Title: C4B63_212g12 (ATPase ASNA1 homolog) in Trypanosoma cruzi

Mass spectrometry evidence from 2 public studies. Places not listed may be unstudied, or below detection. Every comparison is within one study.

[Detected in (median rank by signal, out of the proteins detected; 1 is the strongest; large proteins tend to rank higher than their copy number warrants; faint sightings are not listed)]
• cultured cells (Trypanosoma cruzi with Rattus norvegicus) — #880 of 3100 (1 study)
• trypomastigotes — #1100 of 2300 (1 study)
• cultured cells — #1800 of 3200 (1 study)

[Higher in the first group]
• Trypanosoma cruzi Sylvio X10 amastigotes purified from infected H9-C2 cardiomyocyte cultures vs Trypanosoma cruzi Sylvio X10 epimastigotes from axenic culture; amastigotes vs epimastigotes: 2.7-fold (n=4)
• Trypanosoma cruzi Sylvio X10 cell culture-derived trypomastigotes from infected H9-C2 cardiomyocyte cultures vs Trypanosoma cruzi Sylvio X10 epimastigotes from axenic culture; cell-derived trypomastigotes vs epimastigotes: 3.3-fold (n=4)